**Compounds annotated in the inner flesh of orange (Citrus x sinensis) by LC-MS/MS**

A piece of raw orange flesh was cut from next to a spot where the outer skin had been polluted. It was extracted with ethanol and analysed by reversed-phase liquid chromatography with tandem mass spectrometry in positive ion mode. Compounds were named by matching fragment spectra to reference libraries, so the list covers only a small part of the fruit's metabolites.

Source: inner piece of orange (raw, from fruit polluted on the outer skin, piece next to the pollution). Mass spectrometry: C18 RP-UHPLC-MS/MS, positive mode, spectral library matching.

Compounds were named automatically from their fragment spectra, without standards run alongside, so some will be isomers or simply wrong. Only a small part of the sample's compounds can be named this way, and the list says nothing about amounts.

* 1-beta-D-Glucopyranosyl-tryptophan
* 6-Demethoxytangeretin
* Citric acid
* Feruloylagmatine
* Feruloylputrescine
* Isosakuranetin
* Meranzin
* N6-Threonylcarbamoyladenosine
* Phenylalanine
* Tetrahydroharman-3-carboxylic acid
* Tryptophan

The flavanone isosakuranetin, the polymethoxylated flavone 6-demethoxytangeretin and the coumarin meranzin are characteristic Citrus compounds. Citric acid fits orange flesh, and feruloylputrescine is a known Citrus amine. Tetrahydroharman-3-carboxylic acid, a tryptophan-derived beta-carboline, has been reported in fruits and fruit juices.